Effect of the PKD inhibitor CRT0066101 on proteins secreted by human MDA-MB-468 cells

MDA-MB-468 triple-negative breast cancer cells were treated with 2.5 µM CRT0066101 for 2 hours, a pan-inhibitor of protein kinase D. They were then kept in serum-free medium for a further 22 hours, and their conditioned medium was compared with that of untreated cells held in serum-free medium. Protein kinase D promotes the fission of secretory vesicles at the trans-Golgi network.

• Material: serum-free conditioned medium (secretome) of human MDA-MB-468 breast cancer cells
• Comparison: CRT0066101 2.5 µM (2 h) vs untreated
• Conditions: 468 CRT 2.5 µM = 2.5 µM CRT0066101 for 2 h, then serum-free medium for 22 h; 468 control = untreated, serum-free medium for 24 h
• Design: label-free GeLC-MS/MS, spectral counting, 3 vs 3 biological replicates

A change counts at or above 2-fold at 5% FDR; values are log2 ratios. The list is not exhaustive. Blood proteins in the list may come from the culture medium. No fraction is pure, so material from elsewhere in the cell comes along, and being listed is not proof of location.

Of 6192 proteins compared, none was higher and 1 lower in “468 CRT 2.5 µM” than in “468 control”.

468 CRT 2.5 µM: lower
gene name	accession	name	log2 ratio
OLFML3	Q9NRN5	Olfactomedin-like protein 3	-1.6

Olfactomedin-like protein 3, a secreted matricellular glycoprotein, is lower in medium from inhibitor-treated cells. Apart from it, the overall composition of the secretome stays much the same after this short, acute inhibition.